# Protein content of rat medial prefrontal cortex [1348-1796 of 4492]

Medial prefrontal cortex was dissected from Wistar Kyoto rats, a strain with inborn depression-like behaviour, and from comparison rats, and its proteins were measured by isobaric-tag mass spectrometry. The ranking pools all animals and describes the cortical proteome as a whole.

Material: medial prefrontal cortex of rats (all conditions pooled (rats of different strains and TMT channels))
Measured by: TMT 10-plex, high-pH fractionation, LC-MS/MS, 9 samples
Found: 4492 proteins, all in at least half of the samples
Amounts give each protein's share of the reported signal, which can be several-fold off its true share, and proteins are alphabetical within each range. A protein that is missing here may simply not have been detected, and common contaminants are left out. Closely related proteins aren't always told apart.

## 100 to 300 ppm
Abcb1 – ATP-dependent translocase ABCB1
Abce1 – ATP binding cassette subfamily E member 1
Abhd11 – sn-1-specific diacylglycerol lipase ABHD11
Ablim1 – Actin-binding LIM protein 1
Ablim2 – Actin-binding LIM protein 2
Acaa2 – 3-ketoacyl-CoA thiolase, mitochondrial
Acads – Short-chain specific acyl-CoA dehydrogenase, mitochondrial
Acadvl – Very long-chain specific acyl-CoA dehydrogenase, mitochondrial
Acot2/Acot1 – Acyl-coenzyme A thioesterase 2, mitochondrial
Adgrl1 – Adhesion G protein-coupled receptor L1
Akap12 – A-kinase anchor protein 12
Akap9 – A-kinase anchoring protein 9
Aldh18a1
Ampd2 – AMP deaminase 2
Ank1 – Ankyrin 1
Anxa2 – Annexin A2
Ap2s1 – AP-2 complex subunit sigma
Arfgef3 – ARFGEF family member 3
Bag5 – BAG family molecular chaperone regulator 5
C2cd4c
Camsap2 – Calmodulin-regulated spectrin-associated protein 2
Capn2 – Calpain-2 catalytic subunit
Cdip1 – Cell death-inducing p53-target protein 1
Cep170 – Centrosomal protein of 170 kDa
Chmp1b2 – Charged multivesicular body protein 1B2
Chmp3 – Charged multivesicular body protein 3
Cluh – Clustered mitochondria protein homolog
Cmas – N-acylneuraminate cytidylyltransferase
Copb1 – Coatomer subunit beta
Dhx9 – RNA helicase
Dis3l2 – DIS3-like exonuclease 2
Dnpep – Aspartyl aminopeptidase
Eif3f – Eukaryotic translation initiation factor 3 subunit F
Eif3l – Eukaryotic translation initiation factor 3 subunit L
Eif4g3 – Eukaryotic translation initiation factor 4 gamma, 3
Emc8 – ER membrane protein complex subunit 8
Enah – Protein enabled homolog
Epha4 – receptor protein-tyrosine kinase
Eri3 – ERI1 exoribonuclease family member 3
Erlec1 – Endoplasmic reticulum lectin
Erp44
Ethe1
Fah – Fumarylacetoacetase
Fmnl2 – Formin-like 2
Fnbp1 – Formin-binding protein 1
Gabbr1 – Gamma-aminobutyric acid type B receptor subunit 1
Gfm1 – Elongation factor G, mitochondrial
Gorasp2 – Golgi reassembly-stacking protein 2
Gstk1 – Glutathione S-transferase kappa 1
Guk1 – Guanylate kinase
H1-5 – Histone H1.5
Hsd17b12 – Very-long-chain 3-oxoacyl-CoA reductase
Igg-2a – Ig gamma-2A chain C region
Igsf21 – Immunoglobulin superfamily member 21
Impact – Protein IMPACT
Ipo9 – Importin 9
Kiaa1549 – KIAA1549 homolog
Kifbp – KIF-binding protein
L1cam – Neural cell adhesion molecule L1
Mapk10 – Mitogen-activated protein kinase 10
Mark2 – Serine/threonine-protein kinase MARK2
Mecr – Enoyl-[acyl-carrier-protein] reductase, mitochondrial
Mfn2 – Mitofusin-2
Mtx1 – Metaxin-1
Nceh1 – Neutral cholesterol ester hydrolase 1
Nckipsd – NCK interacting protein with SH3 domain
Ntrk2 – BDNF/NT-3 growth factors receptor
Osbp – Oxysterol-binding protein
Pde1a – Phosphodiesterase
Pfdn1 – Prefoldin subunit 1
Pgls – 6-phosphogluconolactonase
Pgm3 – Phosphoacetylglucosamine mutase
Pik3r4 – Phosphoinositide 3-kinase regulatory subunit 4
Plxnb2 – Plexin B2
Pnpt1 – Polyribonucleotide nucleotidyltransferase 1, mitochondrial
Ppif – Peptidyl-prolyl cis-trans isomerase F, mitochondrial
Ptprf – Receptor-type tyrosine-protein phosphatase F
Purg – Purine-rich element binding protein G
Rasgrf1 – Ras-specific guanine nucleotide-releasing factor 1
Relch – RAB11-binding protein RELCH
Rpa1 – Replication protein A subunit
Rpl14 – Large ribosomal subunit protein eL14
Rpl36 – Large ribosomal subunit protein eL36
Rpl7a – Large ribosomal subunit protein eL8
Rps20 – Small ribosomal subunit protein uS10
Rps28 – Small ribosomal subunit protein eS28
Scg5 – Neuroendocrine protein 7B2
Serpinb6
Sfxn5 – Sideroflexin-5
Slc15a2 – Solute carrier family 15 member 2
Slc2a3 – Solute carrier family 2, facilitated glucose transporter member 3
Slc30a3 – Probable proton-coupled zinc antiporter SLC30A3
Snx1 – Sorting nexin-1
Sorbs1 – Sorbin and SH3 domain containing 1
Stam – Signal transducing adaptor molecule
Strap – Serine-threonine kinase receptor-associated protein
Tanc2 – Protein TANC2
Tbc1d24 – TBC1 domain family member 24
Tfrc – Transferrin receptor protein 1
Them4 – Acyl-coenzyme A thioesterase THEM4
Tial1 – Nucleolysin TIAR
Tnik – non-specific serine/threonine protein kinase
Trappc10 – Trafficking protein particle complex subunit 10
Trio – Triple functional domain protein
Tsn – Translin
Uchl3 – Ubiquitin carboxyl-terminal hydrolase isozyme L3
Vamp7 – Vesicle-associated membrane protein 7
Vbp1
Vps28 – Vacuolar protein sorting-associated protein 28 homolog
Vps45 – Vacuolar protein sorting-associated protein 45
Wdfy3 – WD repeat and FYVE domain-containing protein 3
Xpo7 – Exportin 7
Ythdc1 – YTH domain-containing protein 1

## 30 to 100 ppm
A0A0G2KAL9
Abhd12 – Lysophosphatidylserine lipase ABHD12
Abhd14b – Putative protein-lysine deacylase ABHD14B
Abhd6 – Monoacylglycerol lipase ABHD6
Acsf2 – Medium-chain acyl-CoA ligase ACSF2, mitochondrial
Acss1 – Acetyl-coenzyme A synthetase
Acss2 – Propionate--CoA ligase
Actr1a – Alpha-centractin
Adgrb1 – Adhesion G protein-coupled receptor B1
Adk – Adenosine kinase
Adrm1 – Proteasomal ubiquitin receptor ADRM1
Adsl – Adenylosuccinate lyase
Agap2 – Arf-GAP with GTPase, ANK repeat and PH domain-containing protein 2
Agk – Acylglycerol kinase, mitochondrial
Aifm1 – Apoptosis-inducing factor 1, mitochondrial
Aimp1 – Aminoacyl tRNA synthetase complex-interacting multifunctional protein 1
Aimp2 – Aminoacyl tRNA synthase complex-interacting multifunctional protein 2
Aip – AH receptor-interacting protein
Akap2 – A-kinase anchor protein 2
Ankmy2 – Ankyrin repeat and MYND domain containing 2
Api5 – Apoptosis inhibitor 5
App – Amyloid-beta precursor protein
Aprt – Adenine phosphoribosyltransferase
Arcn1 – Coatomer subunit delta
Arfgef2 – Brefeldin A-inhibited guanine nucleotide-exchange protein 2
Arhgef12 – Rho guanine nucleotide exchange factor 12
Asic1 – Acid-sensing ion channel 1
Asl – Argininosuccinate lyase
Asns – Asparagine synthetase [glutamine-hydrolyzing]
Aspa – Aspartoacylase
Aspscr1 – ASPSCR1 tether for SLC2A4, UBX domain containing
Ate1 – Arginyl-tRNA--protein transferase 1
Atg2b – Autophagy related 2B
Atp9a – Phospholipid-transporting ATPase
Atxn2 – Ataxin 2
Atxn2l – Atxn2l protein
Banf1 – Barrier-to-autointegration factor
Bles03 – UPF0696 protein C11orf68 homolog
Brsk1 – Serine/threonine-protein kinase BRSK1
Bzw2 – eIF5-mimic protein 1
C1qbp – Complement component 1 Q subcomponent-binding protein, mitochondrial
Cab39 – Calcium binding protein 39
Cacna1b – Voltage-dependent N-type calcium channel subunit alpha-1B
Cacybp – Calcyclin-binding protein
Camk4 – Calcium/calmodulin-dependent protein kinase type IV
Camsap1 – Calmodulin-regulated spectrin-associated protein 1
Capn5 – Calpain-5
Capns1 – Calpain small subunit 1
Cbx5 – Cbx5 protein
Ccdc93 – Coiled-coil domain-containing protein 93
Cd200 – Cd200 molecule
Cdh13 – Cadherin-13
Cdipt – CDP-diacylglycerol--inositol 3-phosphatidyltransferase
Cdkn1b – Cyclin-dependent kinase inhibitor 1B
Cenpv – Centromere protein V
Chmp1a – Charged multivesicular body protein 1A
Chmp2a
Clint1 – Enthoprotin
Clvs1 – Clavesin-1
Cmbl – Carboxymethylenebutenolidase homolog
Cntnap1 – Contactin-associated protein 1
Coasy – Bifunctional coenzyme A synthase
Col1a1 – Collagen alpha-1(I) chain
Coq9 – Ubiquinone biosynthesis protein COQ9, mitochondrial
Coro2a – Coronin
Coro7 – Coronin-7
Cox6a1 – Cytochrome c oxidase subunit 6A1, mitochondrial
Cpt1c – Palmitoyl thioesterase CPT1C
Cpt2 – Carnitine O-palmitoyltransferase 2, mitochondrial
Crat – Carnitine O-acetyltransferase
Crip1 – Cysteine-rich protein 1
Csnk2a1 – Casein kinase II subunit alpha
Csrp1 – Cysteine and glycine-rich protein 1
Cst3 – Cystatin-C
Ctnnd1 – Catenin delta 1
Ctsl – Procathepsin L
Cul1 – Cullin-1
Cyb5r3 – NADH-cytochrome b5 reductase 3
Dbt – Dihydrolipoamide acetyltransferase component of pyruvate dehydrogenase complex
Ddx42 – ATP-dependent RNA helicase DDX42
Denr – Density-regulated protein
Dgki – Diacylglycerol kinase iota
Dhx15 – RNA helicase
Dip2c – Disco-interacting protein 2 homolog C
Dlgap2 – Disks large-associated protein 2
Dmac2l – ATP synthase subunit s, mitochondrial
Dmtn – Dematin actin binding protein
Dnaja3 – DnaJ homolog subfamily A member 3, mitochondrial
Dnajb4 – DnaJ heat shock protein family (Hsp40) member B4
Dnajb6 – DnaJ homolog subfamily B member 6
Dnajc7 – DnaJ homolog subfamily C member 7
Dock3 – Dedicator of cyto-kinesis 3
Ehd4 – EH-domain containing 4
Elfn2 – Extracellular leucine-rich repeat and fibronectin type III domain containing 2
Eml2 – Echinoderm microtubule-associated protein-like 2
Enpp6 – Glycerophosphocholine cholinephosphodiesterase ENPP6
Erc1 – ELKS/Rab6-interacting/CAST family member 1
Ermn – Ermin
Exoc3 – Exocyst complex component 3
Fam49a
Fbxl16 – F-box/LRR-repeat protein 16
Fbxo2
Fdps – Farnesyl pyrophosphate synthase
Fdxr – NADPH:adrenodoxin oxidoreductase, mitochondrial
Fkbp2 – Peptidyl-prolyl cis-trans isomerase
Fnbp1l – Formin-binding protein 1-like
Fnta – Protein farnesyltransferase/geranylgeranyltransferase type-1 subunit alpha
Folh1 – Glutamate carboxypeptidase 2
Fry – FRY microtubule binding protein
Fsd1l – Fibronectin type III and SPRY domain containing 1-like
Fus – Fus RNA binding protein
Fxr1 – RNA-binding protein FXR1
G2 – RIKEN cDNA D430041D05 gene like
G4 – Uncharacterized protein C6orf47 homolog
Gapvd1 – GTPase activating protein and VPS9 domains 1
Gart – Trifunctional purine biosynthetic protein adenosine-3
Gcsh – Glycine cleavage system H protein, mitochondrial
Gdap1l1 – Ganglioside-induced differentiation-associated protein 1-like 1
Get3 – ATPase Get3
Gfra2 – GDNF family receptor alpha-2
Gga3 – ADP-ribosylation factor-binding protein GGA3
Gk – Glycerol kinase
Glrx5 – Glutaredoxin-related protein 5, mitochondrial
GLTP – Glycolipid transfer protein
Gmfb – Glia maturation factor beta
Gmpr2 – GMP reductase
Gnai1 – Guanine nucleotide-binding protein G(i) subunit alpha-1
Gnpda1
Gpm6b – Glycoprotein m6b
Gpsm1 – G-protein-signaling modulator 1
Gpx4 – Phospholipid hydroperoxide glutathione peroxidase
Grm1 – Metabotropic glutamate receptor 1
Grm7 – Metabotropic glutamate receptor 7
Gstz1 – Maleylacetoacetate isomerase
Hagh – Hydroxyacylglutathione hydrolase, mitochondrial
Hdac6 – Protein deacetylase HDAC6
Hdgf – Hepatoma-derived growth factor
Hdgfl3 – Hepatoma-derived growth factor-related protein 3
Hepacam – Hepatic and glial cell adhesion molecule
Hibadh – 3-hydroxyisobutyrate dehydrogenase, mitochondrial
Hnrnpab – Heterogeneous nuclear ribonucleoprotein A/B
Hsdl2 – Hydroxysteroid dehydrogenase-like protein 2
Hspa1b/Hspa1a – Heat shock 70 kDa protein 1B
Hspg2 – Heparan sulfate proteoglycan 2
Hycc2 – Family with sequence similarity 126, member B
Inpp5a – Inositol polyphosphate-5-phosphatase A
Ipo4 – Importin 4
Iqsec3 – IQ motif and SEC7 domain-containing protein 3
Irgq
Isyna1 – Inositol-3-phosphate synthase 1
Kcnab2 – Voltage-gated potassium channel subunit beta-2
Kcnj10 – ATP-sensitive inward rectifier potassium channel 10
Khdrbs1 – KH domain-containing, RNA-binding, signal transduction-associated protein 1
Kif3b – Kinesin-like protein
Kyat3 – Kynurenine--oxoglutarate transaminase 3
Lars1 – Leucine--tRNA ligase, cytoplasmic
Lcp1 – Lymphocyte cytosolic protein 1
Llgl1 – Lethal(2) giant larvae protein homolog 1
Lrpap1 – Alpha-2-macroglobulin receptor-associated protein
Lrrc40 – Leucine rich repeat containing 40
Lzts3 – Leucine zipper putative tumor suppressor 3
Magi2 – Membrane-associated guanylate kinase, WW and PDZ domain-containing protein 2
Map1s – Microtubule-associated protein 1S
Map7d2 – MAP7 domain-containing protein 2
Mars1 – Methionine--tRNA ligase, cytoplasmic
Mat2b – Methionine adenosyltransferase 2 subunit beta
Mccc2 – Methylcrotonoyl-CoA carboxylase beta chain, mitochondrial
Mcts1 – Malignant T-cell-amplified sequence 1
Micu1 – Calcium uptake protein 1, mitochondrial
Mmaa – Metabolism of cobalamin associated A
Mmut – Methylmalonyl-CoA mutase, mitochondrial
Mpst – 3-mercaptopyruvate sulfurtransferase
Mri1 – Methylthioribose-1-phosphate isomerase
Mrps36
Msi2 – Musashi RNA-binding protein 2
Mt-nd5 – NADH-ubiquinone oxidoreductase chain 5
Mtch1 – Mitochondrial carrier homolog 1
Mtmr1 – phosphatidylinositol-3,5-bisphosphate 3-phosphatase
Mx3/Mx2 – Interferon-induced GTP-binding protein Mx3
Nadk2 – NAD kinase 2, mitochondrial
Nap1l4 – Nucleosome assembly protein 1-like 4
Ndufa13 – NADH dehydrogenase [ubiquinone] 1 alpha subcomplex subunit 13
Ndufb8 – NADH dehydrogenase [ubiquinone] 1 beta subcomplex subunit 8, mitochondrial
Nenf – Neudesin
Nfu1 – NFU1 iron-sulfur cluster scaffold homolog, mitochondrial
Nisch – Nischarin
Nit1 – Deaminated glutathione amidase
Nova2 – NOVA alternative splicing regulator 2
Nqo1 – NAD(P)H dehydrogenase [quinone] 1
Nt5dc3 – 5'-nucleotidase domain containing 3
Nucb1 – Nucleobindin-1
Nudt2 – Bis(5'-nucleosyl)-tetraphosphatase [asymmetrical]
Ocrl – Inositol polyphosphate 5-phosphatase OCRL
Pank4 – 4'-phosphopantetheine phosphatase
Pcdh9 – Protocadherin 9
Pcyox1 – Prenylcysteine oxidase 1
Pcyt2 – Ethanolamine-phosphate cytidylyltransferase
Pdia6 – Protein disulfide-isomerase A6
Pdk1 – [Pyruvate dehydrogenase (acetyl-transferring)] kinase isozyme 1, mitochondrial
Pdp1 – [Pyruvate dehydrogenase [acetyl-transferring]]-phosphatase 1, mitochondrial
Pdpk1 – 3-phosphoinositide-dependent protein kinase 1
Pdpr – Pyruvate dehydrogenase phosphatase regulatory subunit, mitochondrial
Pecr – Peroxisomal trans-2-enoyl-CoA reductase
Pfdn5 – Prefoldin subunit 5
Picalm – Phosphatidylinositol-binding clathrin assembly protein
Pitpnm1 – Membrane-associated phosphatidylinositol transfer protein 1
Pitpnm2 – Phosphatidylinositol transfer protein, membrane-associated 2
Plcd1 – 1-phosphatidylinositol 4,5-bisphosphate phosphodiesterase delta-1
Plcg1 – 1-phosphatidylinositol 4,5-bisphosphate phosphodiesterase gamma-1
Plcl1 – Inactive phospholipase C-like protein 1
Plcl2 – Phosphoinositide phospholipase C
Plg – Plasminogen
Pls3 – Plastin-3
Pmm1 – Phosphomannomutase
Pmpca – Mitochondrial-processing peptidase subunit alpha
Pnn – Pinin
Ppm1e – Protein phosphatase 1E
Ppm1h – Protein phosphatase 1H
Ppp1ca – Serine/threonine-protein phosphatase PP1-alpha catalytic subunit
Ppp2cb – Serine/threonine-protein phosphatase 2A catalytic subunit beta isoform
Ppp2r2c – Serine/threonine-protein phosphatase 2A 55 kDa regulatory subunit B gamma isoform
Ppp6c – Serine/threonine-protein phosphatase 6 catalytic subunit
Praf2 – PRA1 family protein
Prkar1b – cAMP-dependent protein kinase type I-beta regulatory subunit
Prnp – Major prion protein
Prpf8 – Pre-mRNA-processing-splicing factor 8
Prph – Peripherin
Prrt3 – Proline-rich transmembrane protein 3
Psma2 – Proteasome subunit alpha type-2
Psmb5 – Proteasome subunit beta type-5
Psmb7 – Proteasome subunit beta type-7
Psmc4 – 26S proteasome regulatory subunit 6B
Psmc5 – 26S proteasome regulatory subunit 8
Psmc6 – 26S proteasome regulatory subunit 10B
Psmd14
Ptgds – Prostaglandin-H2 D-isomerase
Ptges3 – Prostaglandin E synthase 3
Ptp4a2/Ptp4a1 – Protein tyrosine phosphatase type IVA 2
Ptpn23 – Tyrosine-protein phosphatase non-receptor type 23
Ptpra – Receptor-type tyrosine-protein phosphatase
Ptprd
Puf60 – Poly(U)-binding-splicing factor PUF60
Pycr3 – Pyrroline-5-carboxylate reductase 3
Qars1 – Glutamine--tRNA ligase
Rab3b – Ras-related protein Rab-3B
Rab3gap1 – Rab3 GTPase-activating protein catalytic subunit
Rabgef1
Ralgapa1 – Ral GTPase-activating protein subunit alpha-1
Ralgapb – Ral GTPase-activating protein subunit beta
Ranbp1 – RAN binding protein 1
Rasa3 – Ras GTPase-activating protein 3
Rasgrf2 – Ras-specific guanine nucleotide-releasing factor 2
Reep1 – Receptor expression-enhancing protein
Rgs17 – Regulator of G-protein signaling 17
Rgs6 – Regulator of G-protein signaling 6
Rgs7bp – Regulator of G-protein signaling 7-binding protein
Rpl10a – Large ribosomal subunit protein uL1
Rpl19 – Large ribosomal subunit protein eL19
Rpl27 – Large ribosomal subunit protein eL27
Rpl31 – Large ribosomal subunit protein eL31
Rpl36a – Large ribosomal subunit protein eL42
Rps5 – Small ribosomal subunit protein uS7
Rsu1 – Ras suppressor protein 1
Rundc3a – RUN domain-containing protein 3A
Ruvbl1 – RuvB-like 1
Sacs – Sacsin
Sae1 – SUMO-activating enzyme subunit 1
Samm50 – Sorting and assembly machinery component 50 homolog
Sarm1 – NAD(+) hydrolase SARM1
Scai – Protein SCAI
Scn1b – Sodium channel regulatory subunit beta-1
Scpep1 – Retinoid-inducible serine carboxypeptidase
Selenbp1 – Methanethiol oxidase
Sema7a – Semaphorin-7A
Serpina3k – Serine protease inhibitor A3K
Sf3b1 – Splicing factor 3B subunit 1
Sf3b2 – Splicing factor 3b, subunit 2
Sf3b3 – Splicing factor 3B subunit 3
Sfxn1 – Sideroflexin-1
Shmt2 – Serine hydroxymethyltransferase
Sirt5 – NAD-dependent protein deacylase sirtuin-5, mitochondrial
Skic3 – SKI3 subunit of superkiller complex
Slc25a1 – Tricarboxylate transport protein, mitochondrial
Slc27a4 – Arachidonate--CoA ligase
Slc39a10 – Solute carrier family 39 member 10
Slmap – Sarcolemmal membrane-associated protein
Smpdl3b – Acid sphingomyelinase-like phosphodiesterase
Snph – Syntaphilin
Snrpd2 – Small nuclear ribonucleoprotein Sm D2
Snu13 – NHP2-like protein 1
Snx4 – Sorting nexin 4
Sort1 – Sortilin
Spart – Spartin
Src – Proto-oncogene tyrosine-protein kinase Src
Srsf4 – Serine and arginine rich splicing factor 4
Srsf7 – Serine/arginine-rich splicing factor 7
Stmn3 – Stathmin-3
Strn4 – Striatin 4
Stt3a – Dolichyl-diphosphooligosaccharide--protein glycosyltransferase subunit STT3A
Sumo2 – Small ubiquitin-related modifier 2
Tagln2 – Transgelin-2
Tcp11l1 – T-complex 11 like 1
Tes – Testin
Timm10b – Mitochondrial import inner membrane translocase subunit Tim10 B
Tjp1 – Tight junction protein ZO-1
Tjp2 – Tight junction protein 2
Tmed7 – Transmembrane emp24 domain-containing protein 7
Tnc – Tenascin
Tomm20 – Mitochondrial import receptor subunit TOM20 homolog
Tomm40 – Mitochondrial import receptor subunit TOM40 homolog
Tp53i11 – Tumor protein p53-inducible protein 11
Tpd52 – Tumor protein D52
Tpd52l2 – Tumor protein D54
Tprg1l – Tumor protein p63-regulated gene 1-like protein
Trappc5 – Trafficking protein particle complex subunit 5
Trim32 – E3 ubiquitin-protein ligase TRIM32
Tspan7
Tusc3 – Tumor suppressor candidate 3
Twf2 – Twinfilin actin-binding protein 2
U2af2 – Splicing factor U2AF subunit
Uba3 – NEDD8-activating enzyme E1 catalytic subunit
Uggt1 – UDP-glucose:glycoprotein glucosyltransferase 1
Uqcrh – Cytochrome b-c1 complex subunit 6, mitochondrial
Usp14 – Ubiquitin carboxyl-terminal hydrolase
Usp47 – Ubiquitin carboxyl-terminal hydrolase
Vat1l – Vesicle amine transport 1-like
Vps11 – Vacuolar protein sorting-associated protein 11 homolog
Vps33b – Vacuolar protein sorting-associated protein 33B
Vps51 – Vacuolar protein sorting-associated protein 51 homolog
Vps53 – Vacuolar protein sorting-associated protein 53 homolog
Vti1a – Vesicle transport through interaction with t-SNAREs homolog 1A
Wdr44 – WD repeat-containing protein 44
Wdr48 – WD repeat-containing protein 48
Wipf3 – WAS/WASL-interacting protein family member 3
Wnk2 – non-specific serine/threonine protein kinase
Zfr – Zinc finger RNA-binding protein